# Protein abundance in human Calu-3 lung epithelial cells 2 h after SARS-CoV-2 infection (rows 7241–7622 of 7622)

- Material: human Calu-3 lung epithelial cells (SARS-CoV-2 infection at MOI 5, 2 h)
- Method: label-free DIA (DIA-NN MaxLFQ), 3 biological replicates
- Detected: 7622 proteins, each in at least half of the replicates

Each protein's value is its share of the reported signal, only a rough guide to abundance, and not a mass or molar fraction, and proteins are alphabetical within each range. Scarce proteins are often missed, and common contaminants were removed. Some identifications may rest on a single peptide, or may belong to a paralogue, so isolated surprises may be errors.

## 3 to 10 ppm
Gene name	Name
ACHE	Acetylcholinesterase
FAM72A	Protein FAM72A
FBXO4	F-box only protein 4
GGT7	Glutathione hydrolase 7
HHEX	Hematopoietically-expressed homeobox protein HHEX
KCTD21	BTB/POZ domain-containing protein KCTD21
MED6	Mediator of RNA polymerase II transcription subunit 6
MTERF3	Transcription termination factor 3, mitochondrial
PLEKHN1	Pleckstrin homology domain-containing family N member 1
POT1	Protection of telomeres protein 1
PUS10	tRNA pseudouridine synthase Pus10
RAD54L2	Helicase ARIP4
RFXAP	Regulatory factor X-associated protein
RNASE4	Ribonuclease 4
RPS4Y2	Small ribosomal subunit protein eS4, Y isoform 2
SNRNP35	U11/U12 small nuclear ribonucleoprotein 35 kDa protein
TSC1	Hamartin
VPS13D	Intermembrane lipid transfer protein VPS13D

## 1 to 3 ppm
Gene	Name
ABL1	Tyrosine-protein kinase ABL1
ABRAXAS1	BRCA1-A complex subunit Abraxas 1
ACBD4	Acyl-CoA-binding domain-containing protein 4
ADAMTS2	A disintegrin and metalloproteinase with thrombospondin motifs 2
ADPRH	ADP-ribosylhydrolase ARH1
ADRB2	Beta-2 adrenergic receptor
AEBP2	Zinc finger protein AEBP2
AGGF1	Angiogenic factor with G patch and FHA domains 1
ALG13	UDP-N-acetylglucosamine transferase subunit ALG13
ANGPTL3	Angiopoietin-related protein 3
ANKRD44	Serine/threonine-protein phosphatase 6 regulatory ankyrin repeat subunit B
ANKRD49	Ankyrin repeat domain-containing protein 49
ANTKMT	Adenine nucleotide translocase lysine N-methyltransferase
AP1AR	AP-1 complex-associated regulatory protein
AP3B2	AP-3 complex subunit beta-2
AP5B1	AP-5 complex subunit beta-1
ARHGAP45	Rho GTPase-activating protein 45
ARHGEF37	Rho guanine nucleotide exchange factor 37
ARHGEF4	Rho guanine nucleotide exchange factor 4
ARHGEF40	Rho guanine nucleotide exchange factor 40
ARMC5	Armadillo repeat-containing protein 5
ASB7	Ankyrin repeat and SOCS box protein 7
ASPM	Abnormal spindle-like microcephaly-associated protein
ATP13A4	Probable cation-transporting ATPase 13A4
ATP2B4	Plasma membrane calcium-transporting ATPase 4
AVEN	Cell death regulator Aven
BAAT	Bile acid-CoA:amino acid N-acyltransferase
BARD1	BRCA1-associated RING domain protein 1
BCL9	B-cell CLL/lymphoma 9 protein
BICRA	BRD4-interacting chromatin-remodeling complex-associated protein
BIRC5	Baculoviral IAP repeat-containing protein 5
BLTP1	Bridge-like lipid transfer protein family member 1
BLZF1	Golgin-45
BNIP3	BCL2/adenovirus E1B 19 kDa protein-interacting protein 3
BRD9	Bromodomain-containing protein 9
BRF2	Transcription factor IIIB 50 kDa subunit
BRWD1	Bromodomain and WD repeat-containing protein 1
BTBD10	BTB/POZ domain-containing protein 10
C2CD2L	Phospholipid transfer protein C2CD2L
C4A	Complement C4-A
C6orf136	Uncharacterized protein C6orf136
C9orf72	Guanine nucleotide exchange factor C9orf72
CABLES1	CDK5 and ABL1 enzyme substrate 1
CAPN7	Calpain-7
CASP9	Caspase-9
CASZ1	Zinc finger protein castor homolog 1
CCDC28A	Coiled-coil domain-containing protein 28A
CCDC71	Coiled-coil domain-containing protein 71
CCDC92	Coiled-coil domain-containing protein 92
CCP110	Centriolar coiled-coil protein of 110 kDa
CDH6	Cadherin-6
CDK14	Cyclin-dependent kinase 14
CDK18	Cyclin-dependent kinase 18
CDK5RAP2	CDK5 regulatory subunit-associated protein 2
CENATAC	Centrosomal AT-AC splicing factor
CENPH	Centromere protein H
CEP83	Centrosomal protein of 83 kDa
CEP97	Centrosomal protein of 97 kDa
CES1	Liver carboxylesterase 1
CHD9	Chromodomain-helicase-DNA-binding protein 9
CHFR	E3 ubiquitin-protein ligase CHFR
CINP	Cyclin-dependent kinase 2-interacting protein
CKAP2L	Cytoskeleton-associated protein 2-like
CKS2	Cyclin-dependent kinases regulatory subunit 2
CLCN5	H(+)/Cl(-) exchange transporter 5
CLEC11A	C-type lectin domain family 11 member A
CLTRN	Collectrin
CMTM8	CKLF-like MARVEL transmembrane domain-containing protein 8
COL7A1	Collagen alpha-1(VII) chain
COLGALT2	Procollagen galactosyltransferase 2
CPN1	Carboxypeptidase N catalytic chain
CRACR2B	EF-hand calcium-binding domain-containing protein 4A
CRCP	DNA-directed RNA polymerase III subunit RPC9
CREB5	Cyclic AMP-responsive element-binding protein 5
CTNNBIP1	Beta-catenin-interacting protein 1
CWF19L2	CWF19-like protein 2
CYTH1	Cytohesin-1
DCAF16	DDB1- and CUL4-associated factor 16
DENND10	DENN domain-containing protein 10
DHRS1	Dehydrogenase/reductase SDR family member 1
DIAPH3	Protein diaphanous homolog 3
DNAAF2	Protein kintoun
DNAJC25	DnaJ homolog subfamily C member 25
DNMT3A	DNA (cytosine-5)-methyltransferase 3A
DPF1	Zinc finger protein neuro-d4
DPH6	Diphthine--ammonia ligase
DTNBP1	Dysbindin
DUS4L	tRNA-dihydrouridine(20a/20b) synthase [NAD(P)+]-like
DYNC2I2	Cytoplasmic dynein 2 intermediate chain 2
DYNC2LI1	Cytoplasmic dynein 2 light intermediate chain 1
EFCAB7	EF-hand calcium-binding domain-containing protein 7
EFEMP1	EGF-containing fibulin-like extracellular matrix protein 1
EHD3	EH domain-containing protein 3
EIF4E3	Eukaryotic translation initiation factor 4E type 3
ELOF1	Transcription elongation factor 1 homolog
EPB41L4A	Band 4.1-like protein 4A
EPC1	Enhancer of polycomb homolog 1
EPHX4	Epoxide hydrolase 4
ERN1	Serine/threonine-protein kinase/endoribonuclease IRE1
ERRFI1	ERBB receptor feedback inhibitor 1
EXPH5	Exophilin-5
FADS6	Fatty acid desaturase 6
FAM135B	Protein FAM135B
FAM174A	Membrane protein FAM174A
FAM210B	Protein FAM210B, mitochondrial
FAM76B	Protein FAM76B
FANCA	Fanconi anemia group A protein
FASTKD3	FAST kinase domain-containing protein 3, mitochondrial
FBXO30	F-box only protein 30
FBXO42	F-box only protein 42
FEM1C	Protein fem-1 homolog C
FILIP1L	Filamin A-interacting protein 1-like
FIRRM	FIGNL1-interacting regulator of recombination and mitosis
FOXE1	Forkhead box protein E1
FSTL1	Follistatin-related protein 1
FYB1	FYN-binding protein 1
GBP4	Guanylate-binding protein 4
GEN1	Flap endonuclease GEN homolog 1
GFOD2	Glucose-fructose oxidoreductase domain-containing protein 2
GIPC2	PDZ domain-containing protein GIPC2
GLRX2	Glutaredoxin-2, mitochondrial
GPAM	Glycerol-3-phosphate acyltransferase 1, mitochondrial
GPANK1	G patch domain and ankyrin repeat-containing protein 1
GPAT3	Glycerol-3-phosphate acyltransferase 3
GPRIN2	G protein-regulated inducer of neurite outgrowth 2
GSTM4	Glutathione S-transferase Mu 4
GTDC1	tRNA-queuosine alpha-mannosyltransferase
GTPBP8	GTP-binding protein 8
HAUS8	HAUS augmin-like complex subunit 8
HMGXB4	HMG domain-containing protein 4
IFT46	Intraflagellar transport protein 46 homolog
IFT57	Intraflagellar transport protein 57 homolog
INPP5A	Inositol polyphosphate-5-phosphatase A
INPP5B	Type II inositol 1,4,5-trisphosphate 5-phosphatase
INPP5F	Phosphatidylinositide phosphatase SAC2
IPMK	Inositol polyphosphate multikinase
IQSEC1	IQ motif and SEC7 domain-containing protein 1
IQSEC2	IQ motif and SEC7 domain-containing protein 2
IRF5	Interferon regulatory factor 5
IRS2	Insulin receptor substrate 2
ITFG2	KICSTOR complex protein ITFG2
JPH1	Junctophilin-1
KANK2	KN motif and ankyrin repeat domain-containing protein 2
KBTBD4	Kelch repeat and BTB domain-containing protein 4
KCNAB2	Voltage-gated potassium channel subunit beta-2
KDM2B	Lysine-specific demethylase 2B
KDM4B	Lysine-specific demethylase 4B
KIFC3	Kinesin-like protein KIFC3
KLF13	Krueppel-like factor 13
KLHDC10	Kelch domain-containing protein 10
KLHL21	Kelch-like protein 21
KNSTRN	Small kinetochore-associated protein
KXD1	KxDL motif-containing protein 1
LAMP3	Lysosome-associated membrane glycoprotein 3
LGR4	Leucine-rich repeat-containing G-protein coupled receptor 4
LHFPL2	LHFPL tetraspan subfamily member 2 protein
LRMDA	Leucine-rich melanocyte differentiation-associated protein
LRP1	Prolow-density lipoprotein receptor-related protein 1
LRRC8D	Volume-regulated anion channel subunit LRRC8D
LTO1	Protein LTO1 homolog
LYRM2	LYR motif-containing protein 2
LYSMD1	LysM and putative peptidoglycan-binding domain-containing protein 1
MACIR	Macrophage immunometabolism regulator
MAGED4	Melanoma-associated antigen D4
MAP3K5	Mitogen-activated protein kinase kinase kinase 5
MAP3K6	Mitogen-activated protein kinase kinase kinase 6
MAP4K2	Mitogen-activated protein kinase kinase kinase kinase 2
MAP4K3	Mitogen-activated protein kinase kinase kinase kinase 3
MAPK12	Mitogen-activated protein kinase 12
MARCHF7	E3 ubiquitin-protein ligase MARCHF7
MCTP2	Multiple C2 and transmembrane domain-containing protein 2
MED13L	Mediator of RNA polymerase II transcription subunit 13-like
MED28	Mediator of RNA polymerase II transcription subunit 28
METTL17	Ribosome assembly protein METTL17, mitochondrial
MINDY1	Ubiquitin carboxyl-terminal hydrolase MINDY-1
MLX	Max-like protein X
MLXIP	MLX-interacting protein
MME	Neprilysin
MNT	Max-binding protein MNT
MRPL34	Large ribosomal subunit protein bL34m
MSL3	MSL complex subunit 3
MSL3B	MSL complex subunit 3B
MUS81	Structure-specific endonuclease subunit MUS81
NACC2	Nucleus accumbens-associated protein 2
NAGPA	N-acetylglucosamine-1-phosphodiester alpha-N-acetylglucosaminidase
NARF	Nuclear prelamin A recognition factor
NDUFAF6	NADH dehydrogenase (ubiquinone) complex I, assembly factor 6
NEFL	Neurofilament light polypeptide
NEK4	Serine/threonine-protein kinase Nek4
NEPRO	Nucleolus and neural progenitor protein
NETO2	Neuropilin and tolloid-like protein 2
NFATC3	Nuclear factor of activated T-cells, cytoplasmic 3
NFIA	Nuclear factor 1 A-type
NLRX1	NLR family member X1
NOSTRIN	Nostrin
NOTCH3	Neurogenic locus notch homolog protein 3
NSD1	Histone-lysine N-methyltransferase, H3 lysine-36 specific
NTN4	Netrin-4
NXN	Nucleoredoxin
OAF	Out at first protein homolog
ORC6	Origin recognition complex subunit 6
P3H4	Endoplasmic reticulum protein SC65
PAGR1	PAXIP1-associated glutamate-rich protein 1
PAN2	PAN2-PAN3 deadenylation complex catalytic subunit PAN2
PARP2	Poly [ADP-ribose] polymerase 2
PCDH7	Protocadherin-7
PCMTD2	Protein-L-isoaspartate O-methyltransferase domain-containing protein 2
PCNT	Pericentrin
PEMT	Phosphatidylethanolamine N-methyltransferase
PET100	Protein PET100 homolog, mitochondrial
PEX26	Peroxisome assembly protein 26
PHLDA3	Pleckstrin homology-like domain family A member 3
PIBF1	Progesterone-induced-blocking factor 1
PLCB2	1-phosphatidylinositol 4,5-bisphosphate phosphodiesterase beta-2
PLSCR4	Phospholipid scramblase 4
PMM1	Phosphomannomutase 1
PMS2CL	Protein PMS2CL
POLE2	DNA polymerase epsilon subunit 2
POLK	DNA polymerase kappa
POLR3H	DNA-directed RNA polymerase III subunit RPC8
PPP1R13B	Apoptosis-stimulating of p53 protein 1
PRKAB2	5'-AMP-activated protein kinase subunit beta-2
PRKAG2	5'-AMP-activated protein kinase subunit gamma-2
PRR11	Proline-rich protein 11
PRR14	Proline-rich protein 14
PSD3	PH and SEC7 domain-containing protein 3
PSD4	PH and SEC7 domain-containing protein 4
PTPN13	Tyrosine-protein phosphatase non-receptor type 13
RAB20	Ras-related protein Rab-20
RAB3A	Ras-related protein Rab-3A
RB1CC1	RB1-inducible coiled-coil protein 1
RBM41	RNA-binding protein 41
REX1BD	Required for excision 1-B domain-containing protein
RGP1	RAB6A-GEF complex partner protein 2
RHOD	Rho-related GTP-binding protein RhoD
RIN3	Ras and Rab interactor 3
RIPK4	Receptor-interacting serine/threonine-protein kinase 4
RIT1	GTP-binding protein Rit1
RMI1	RecQ-mediated genome instability protein 1
RNF10	E3 ubiquitin-protein ligase RNF10
RNF146	E3 ubiquitin-protein ligase RNF146
ROBO1	Roundabout homolog 1
ROGDI	Protein rogdi homolog
ROS1	Proto-oncogene tyrosine-protein kinase ROS
RSAD2	S-adenosylmethionine-dependent nucleotide dehydratase RSAD2
RTKN2	Rhotekin-2
RTL8A	Retrotransposon Gag-like protein 8A
RTN1	Reticulon-1
RUFY3	Protein RUFY3
RWDD2B	RWD domain-containing protein 2B
S100A9	Protein S100-A9
SASH1	SAM and SH3 domain-containing protein 1
SCAND1	SCAN domain-containing protein 1
SEMA6A	Semaphorin-6A
SETMAR	Histone-lysine N-methyltransferase SETMAR
SGK2	Serine/threonine-protein kinase Sgk2
SGK3	Serine/threonine-protein kinase Sgk3
SH3D19	SH3 domain-containing protein 19
SHFL	Shiftless antiviral inhibitor of ribosomal frameshifting protein
SIRT7	NAD-dependent protein deacetylase sirtuin-7
SLC19A1	Reduced folate transporter
SLC19A2	Thiamine transporter 1
SLC22A5	Organic cation/carnitine transporter 2
SLC25A44	Solute carrier family 25 member 44
SLC27A3	Long-chain fatty acid transport protein 3
SLC2A13	Proton myo-inositol cotransporter
SLC46A1	Proton-coupled folate transporter
SLC5A1	Sodium/glucose cotransporter 1
SLCO3A1	Solute carrier organic anion transporter family member 3A1
SMAD1	Mothers against decapentaplegic homolog 1
SMCR8	Guanine nucleotide exchange protein SMCR8
SMOC1	SPARC-related modular calcium-binding protein 1
SNRPB	Small nuclear ribonucleoprotein-associated proteins B and B'
SNX30	Sorting nexin-30
SOSTDC1	Sclerostin domain-containing protein 1
SPAG17	Sperm-associated antigen 17
SSBP3	Single-stranded DNA-binding protein 3
SSH1	Protein phosphatase Slingshot homolog 1
STC2	Stanniocalcin-2
STK11	Serine/threonine-protein kinase STK11
STOML1	Stomatin-like protein 1
STX2	Syntaxin-2
TAF5	Transcription initiation factor TFIID subunit 5
TBC1D30	TBC1 domain family member 30
TEC	Tyrosine-protein kinase Tec
TMCC3	Transmembrane and coiled-coil domain protein 3
TMEM127	Transmembrane protein 127
TMEM154	Transmembrane protein 154
TMEM208	Transmembrane protein 208
TMEM219	Insulin-like growth factor-binding protein 3 receptor
TMEM248	Transmembrane protein 248
TMEM62	Transmembrane protein 62
TNFRSF10D	Tumor necrosis factor receptor superfamily member 10D
TNFRSF11B	Tumor necrosis factor receptor superfamily member 11B
TNRC6A	Trinucleotide repeat-containing gene 6A protein
TOX3	TOX high mobility group box family member 3
TPPP	Tubulin polymerization-promoting protein
TRAF4	TNF receptor-associated factor 4
TREX1	Three-prime repair exonuclease 1
TRIM4	E3 ubiquitin-protein ligase TRIM4
TRIM41	E3 ubiquitin-protein ligase TRIM41
TTC22	Tetratricopeptide repeat protein 22
TTL	Tubulin--tyrosine ligase
UBE2E2	Ubiquitin-conjugating enzyme E2 E2
ULK1	Serine/threonine-protein kinase ULK1
UNC119	Protein unc-119 homolog A
VAMP4	Vesicle-associated membrane protein 4
VLDLR	Very low-density lipoprotein receptor
VNN1	Pantetheinase
VPS13A	Intermembrane lipid transfer protein VPS13A
WASHC2C	WASH complex subunit 2C
WDR47	WD repeat-containing protein 47
WDR62	WD repeat-containing protein 62
WDTC1	WD and tetratricopeptide repeats protein 1
WHR1	Winged helix repair factor 1
XRCC3	DNA repair protein XRCC3
YAF2	YY1-associated factor 2
ZBED1	E3 SUMO-protein ligase ZBED1
ZBTB20	Zinc finger and BTB domain-containing protein 20
ZBTB38	Zinc finger and BTB domain-containing protein 38
ZBTB43	Zinc finger and BTB domain-containing protein 43
ZC2HC1A	Zinc finger C2HC domain-containing protein 1A
ZC3H8	Zinc finger CCCH domain-containing protein 8
ZFAND5	AN1-type zinc finger protein 5
ZNF460	Zinc finger protein 460
ZNF654	Zinc finger protein 654
ZSWIM9	Uncharacterized protein ZSWIM9
ZZZ3	ZZ-type zinc finger-containing protein 3

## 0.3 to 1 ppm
Gene	Protein
ADGRF5	Adhesion G protein-coupled receptor F5
ARL6	ADP-ribosylation factor-like protein 6
CEP78	Centrosomal protein of 78 kDa
CLDN2	Claudin-2
CSPP1	Centrosome and spindle pole-associated protein 1
CTNND2	Catenin delta-2
CXCL6	C-X-C motif chemokine 6
EIF1B	Eukaryotic translation initiation factor 1b
EPHA3	Ephrin type-A receptor 3
EXO1	Exonuclease 1
FAM200C	Protein FAM200C
FAM234B	Protein FAM234B
HELB	DNA helicase B
ING1	Inhibitor of growth protein 1
IRAK3	Interleukin-1 receptor-associated kinase 3
JADE1	Protein Jade-1
LPIN2	Phosphatidate phosphatase LPIN2
MBD6	Methyl-CpG-binding domain protein 6
MFHAS1	Malignant fibrous histiocytoma-amplified sequence 1
MGAT4A	Alpha-1,3-mannosyl-glycoprotein 4-beta-N-acetylglucosaminyltransferase A
NAAA	N-acylethanolamine-hydrolyzing acid amidase
NAT9	Alpha/beta-tubulin-N-acetyltransferase 9
NR2C1	Nuclear receptor subfamily 2 group C member 1
PEX2	Peroxisome biogenesis factor 2
PLEKHH2	Pleckstrin homology domain-containing family H member 2
POLR3GL	DNA-directed RNA polymerase III subunit RPC7-like
RPP14	Ribonuclease P protein subunit p14
S1PR2	Sphingosine 1-phosphate receptor 2
SELENOW	Selenoprotein W
SIX5	Homeobox protein SIX5
SPHK2	Sphingosine kinase 2
SRR	Serine racemase
THSD4	Thrombospondin type-1 domain-containing protein 4
TLR5	Toll-like receptor 5
UBXN8	UBX domain-containing protein 8
UVSSA	UV-stimulated scaffold protein A